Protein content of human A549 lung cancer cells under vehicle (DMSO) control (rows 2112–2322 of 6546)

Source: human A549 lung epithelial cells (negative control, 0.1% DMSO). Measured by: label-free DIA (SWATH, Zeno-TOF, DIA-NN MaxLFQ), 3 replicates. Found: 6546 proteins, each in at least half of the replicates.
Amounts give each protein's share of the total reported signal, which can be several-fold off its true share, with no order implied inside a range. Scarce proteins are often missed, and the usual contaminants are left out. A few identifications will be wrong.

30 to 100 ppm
  AARSD1 (Alanyl-tRNA editing protein Aarsd1)
  ABCC4 (ATP-binding cassette sub-family C member 4)
  ADA (Adenosine deaminase)
  ALDH4A1 (Delta-1-pyrroline-5-carboxylate dehydrogenase, mitochondrial)
  ALYREF (THO complex subunit 4)
  ANKHD1 (Ankyrin repeat and KH domain-containing protein 1)
  APIP (Methylthioribulose-1-phosphate dehydratase)
  APOO (MICOS complex subunit MIC26)
  APPL2 (DCC-interacting protein 13-beta)
  ARFGAP3 (ADP-ribosylation factor GTPase-activating protein 3)
  ARFGEF2 (Brefeldin A-inhibited guanine nucleotide-exchange protein 2)
  ARPIN (Arpin)
  ASCC2 (Activating signal cointegrator 1 complex subunit 2)
  ATP5ME (ATP synthase F(0) complex subunit e, mitochondrial)
  ATP6AP2 (Renin receptor)
  BASP1 (Brain acid soluble protein 1)
  C8orf82 (UPF0598 protein C8orf82)
  CAB39 (Calcium-binding protein 39)
  CARS2 (Probable cysteine--tRNA ligase, mitochondrial)
  CAV2 (Caveolin-2)
  CDC73 (Parafibromin)
  CDK11B (Cyclin-dependent kinase 11B)
  CEBPZ (CCAAT/enhancer-binding protein zeta)
  CELF1 (CUGBP Elav-like family member 1)
  CHERP (Calcium homeostasis endoplasmic reticulum protein)
  CHP1 (Calcineurin B homologous protein 1)
  CLIP2 (CAP-Gly domain-containing linker protein 2)
  CLPB (Mitochondrial disaggregase)
  CNPY2 (Protein canopy homolog 2)
  COPS5 (COP9 signalosome complex subunit 5)
  COX7C (Cytochrome c oxidase subunit 7C, mitochondrial)
  CPNE2 (Copine-2)
  CPSF1 (Cleavage and polyadenylation specificity factor subunit 1)
  CREG1 (Protein CREG1)
  CRTAP (Cartilage-associated protein)
  CTNNA2 (Catenin alpha-2)
  CUL1 (Cullin-1)
  CWF19L1 (CWF19-like protein 1)
  CZIB (CXXC motif containing zinc binding protein)
  DCPS (m7GpppX diphosphatase)
  DDAH2 (Putative hydrolase DDAH2)
  DECR2 (Peroxisomal 2,4-dienoyl-CoA reductase [(3E)-enoyl-CoA-producing])
  DHRS4 (Dehydrogenase/reductase SDR family member 4)
  DHX29 (ATP-dependent RNA helicase DHX29)
  DHX30 (ATP-dependent RNA helicase DHX30)
  DNAJB4 (DnaJ homolog subfamily B member 4)
  DNAJB6 (DnaJ homolog subfamily B member 6)
  DNMT1 (DNA (cytosine-5)-methyltransferase 1)
  DOCK5 (Dedicator of cytokinesis protein 5)
  DRAP1 (Dr1-associated corepressor)
  DRG2 (Developmentally-regulated GTP-binding protein 2)
  DTD1 (D-aminoacyl-tRNA deacylase 1)
  DUS3L (tRNA-dihydrouridine(47) synthase [NAD(P)(+)]-like)
  ECT2 (Protein ECT2)
  EDC4 (Enhancer of mRNA-decapping protein 4)
  EFL1 (Elongation factor-like GTPase 1)
  EGLN1 (Egl nine homolog 1)
  EI24 (Etoposide-induced protein 2.4 homolog)
  EIF2B3 (Translation initiation factor eIF2B subunit gamma)
  EMC2 (ER membrane protein complex subunit 2)
  EMC8 (ER membrane protein complex subunit 8)
  ERGIC3 (Endoplasmic reticulum-Golgi intermediate compartment protein 3)
  EXOC7 (Exocyst complex component 7)
  EXOSC10 (Exosome complex component 10)
  EXOSC2 (Exosome complex component RRP4)
  EXOSC5 (Exosome complex component RRP46)
  EXOSC6 (Exosome complex component MTR3)
  FLAD1 (FAD synthase)
  FUNDC2 (FUN14 domain-containing protein 2)
  FYCO1 (FYVE and coiled-coil domain-containing protein 1)
  GAA (Lysosomal alpha-glucosidase)
  GATD3 (Glutamine amidotransferase-like class 1 domain-containing protein 3, mitochondrial)
  GBF1 (Golgi-specific brefeldin A-resistance guanine nucleotide exchange factor 1)
  GINS3 (DNA replication complex GINS protein PSF3)
  GLA (Alpha-galactosidase A)
  GLB1 (Beta-galactosidase)
  GMDS (GDP-mannose 4,6 dehydratase)
  GNL3L (Guanine nucleotide-binding protein-like 3-like protein)
  GPAA1 (GPI-anchor transamidase component GPAA1)
  GPX8 (Probable glutathione peroxidase 8)
  GRB2 (Growth factor receptor-bound protein 2)
  GRIPAP1 (GRIP1-associated protein 1)
  GRPEL1 (GrpE protein homolog 1, mitochondrial)
  GTF2F2 (General transcription factor IIF subunit 2)
  H1-10 (Histone H1.10)
  HARS2 (Histidine--tRNA ligase, mitochondrial)
  HCCS (Holocytochrome c-type synthase)
  HDAC2 (Histone deacetylase 2)
  HDHD5 (Haloacid dehalogenase-like hydrolase domain-containing 5)
  HEBP1 (Heme-binding protein 1)
  HGS (Hepatocyte growth factor-regulated tyrosine kinase substrate)
  HSPBP1 (Hsp70-binding protein 1)
  ILK (Scaffold protein ILK)
  IMP4 (U3 small nucleolar ribonucleoprotein protein IMP4)
  IMPDH1 (Inosine-5'-monophosphate dehydrogenase 1)
  ISYNA1 (Inositol-3-phosphate synthase 1)
  IWS1 (Protein IWS1 homolog)
  KIF4A (Chromosome-associated kinesin KIF4A)
  KIFBP (KIF-binding protein)
  KPNA3 (Importin subunit alpha-4)
  LAMB3 (Laminin subunit beta-3)
  LCLAT1 (Lysocardiolipin acyltransferase 1)
  LIG1 (DNA ligase 1)
  LRRC40 (Leucine-rich repeat-containing protein 40)
  LSM14A (Protein LSM14 homolog A)
  LUC7L3 (Luc7-like protein 3)
  MACF1 (Microtubule-actin cross-linking factor 1, isoforms 1/2/3/4/5)
  MACROH2A2 (Core histone macro-H2A.2)
  MAN2A1 (Alpha-mannosidase 2)
  MCM3AP (Germinal-center associated nuclear protein)
  MCMBP (Mini-chromosome maintenance complex-binding protein)
  MED16 (Mediator of RNA polymerase II transcription subunit 16)
  MGST3 (Glutathione S-transferase 3, mitochondrial)
  MMAB (Corrinoid adenosyltransferase MMAB)
  MRPL24 (Large ribosomal subunit protein uL24m)
  MRPS24 (Small ribosomal subunit protein uS3m)
  MTX1 (Metaxin-1)
  NAPG (Gamma-soluble NSF attachment protein)
  NDUFAF7 (Protein arginine methyltransferase NDUFAF7, mitochondrial)
  NDUFB4 (NADH dehydrogenase [ubiquinone] 1 beta subcomplex subunit 4)
  NDUFS8 (NADH dehydrogenase [ubiquinone] iron-sulfur protein 8, mitochondrial)
  NECTIN2 (Nectin-2)
  NHLRC2 (NHL repeat-containing protein 2)
  NMI (N-myc-interactor)
  NNT (NAD(P) transhydrogenase, mitochondrial)
  NR3C1 (Glucocorticoid receptor)
  NT5DC1 (5'-nucleotidase domain-containing protein 1)
  NUBP2 (Cytosolic Fe-S cluster assembly factor NUBP2)
  NUMB (Protein numb homolog)
  NUP153 (Nuclear pore complex protein Nup153)
  NUP214 (Nuclear pore complex protein Nup214)
  NUP35 (Nucleoporin NUP35)
  OGA (Protein O-GlcNAcase)
  OSMR (Oncostatin-M-specific receptor subunit beta)
  OSTF1 (Osteoclast-stimulating factor 1)
  P4HA1 (Prolyl 4-hydroxylase subunit alpha-1)
  PAK4 (Serine/threonine-protein kinase PAK 4)
  PC (Pyruvate carboxylase, mitochondrial)
  PCNP (PEST proteolytic signal-containing nuclear protein)
  PDHX (Pyruvate dehydrogenase protein X component, mitochondrial)
  PLD1 (Phospholipase D1)
  PNO1 (RNA-binding protein PNO1)
  POLR1A (DNA-directed RNA polymerase I subunit RPA1)
  POLR1E (DNA-directed RNA polymerase I subunit RPA49)
  PPIH (Peptidyl-prolyl cis-trans isomerase H)
  PPIL1 (Peptidyl-prolyl cis-trans isomerase-like 1)
  PPP4R3A (Serine/threonine-protein phosphatase 4 regulatory subunit 3A)
  PPP6C (Serine/threonine-protein phosphatase 6 catalytic subunit)
  PRKAR2A (cAMP-dependent protein kinase type II-alpha regulatory subunit)
  PRKCA (Protein kinase C alpha type)
  PRMT3 (Protein arginine N-methyltransferase 3)
  PRPF4 (U4/U6 small nuclear ribonucleoprotein Prp4)
  PRRC1 (Protein PRRC1)
  PTDSS2 (Phosphatidylserine synthase 2)
  PTGFRN (Prostaglandin F2 receptor negative regulator)
  PTPN1 (Tyrosine-protein phosphatase non-receptor type 1)
  RAB3A (Ras-related protein Rab-3A)
  RABAC1 (Prenylated Rab acceptor protein 1)
  RABGGTB (Geranylgeranyl transferase type-2 subunit beta)
  RBM15 (RNA-binding protein 15)
  RBM47 (RNA-binding protein 47)
  RPL36AL (Ribosomal protein eL42-like)
  RPS25 (Small ribosomal subunit protein eS25)
  RRAGC (Ras-related GTP-binding protein C)
  RUFY1 (RUN and FYVE domain-containing protein 1)
  SAAL1 (Protein SAAL1)
  SEC23B (Protein transport protein Sec23B)
  SF3A2 (Splicing factor 3A subunit 2)
  SGPL1 (Sphingosine-1-phosphate lyase 1)
  SH3KBP1 (SH3 domain-containing kinase-binding protein 1)
  SIGMAR1 (Sigma non-opioid intracellular receptor 1)
  SLC16A1 (Monocarboxylate transporter 1)
  SLC25A22 (Mitochondrial glutamate carrier 1)
  SLC44A1 (Choline transporter-like protein 1)
  SLC6A6 (Sodium- and chloride-dependent taurine transporter)
  SMARCB1 (SWI/SNF-related matrix-associated actin-dependent regulator of chromatin subfamily B member 1)
  SPINT2 (Kunitz-type protease inhibitor 2)
  SRSF5 (Serine/arginine-rich splicing factor 5)
  STARD3NL (STARD3 N-terminal-like protein)
  STK39 (STE20/SPS1-related proline-alanine-rich protein kinase)
  STX4 (Syntaxin-4)
  STX8 (Syntaxin-8)
  TAF15 (TATA-binding protein-associated factor 2N)
  TEX10 (Testis-expressed protein 10)
  TFB2M (Dimethyladenosine transferase 2, mitochondrial)
  THOC5 (THO complex subunit 5)
  TIA1 (Cytotoxic granule associated RNA binding protein TIA1)
  TKFC (Triokinase/FMN cyclase)
  TMEM11 (Transmembrane protein 11, mitochondrial)
  TOM1L1 (TOM1-like protein 1)
  TOMM34 (Mitochondrial import receptor subunit TOM34)
  TP53RK (EKC/KEOPS complex subunit TP53RK)
  TRIP10 (Cdc42-interacting protein 4)
  TTC1 (Tetratricopeptide repeat protein 1)
  TXNDC9 (Thioredoxin domain-containing protein 9)
  UBASH3B (Ubiquitin-associated and SH3 domain-containing protein B)
  UBTF (Nucleolar transcription factor 1)
  UFL1 (E3 UFM1-protein ligase 1)
  UROD (Uroporphyrinogen decarboxylase)
  USP15 (Ubiquitin carboxyl-terminal hydrolase 15)
  UTRN (Utrophin)
  VIRMA (Protein virilizer homolog)
  VTA1 (Vacuolar protein sorting-associated protein VTA1 homolog)
  WASH6P (WAS protein family homolog 6)
  WASHC5 (WASH complex subunit 5)
  WDR3 (WD repeat-containing protein 3)
  WDR75 (WD repeat-containing protein 75)
  WDR82 (WD repeat-containing protein 82)
  WNK1 (Serine/threonine-protein kinase WNK1)
  ZFPL1 (Zinc finger protein-like 1)
  ZW10 (Centromere/kinetochore protein zw10 homolog)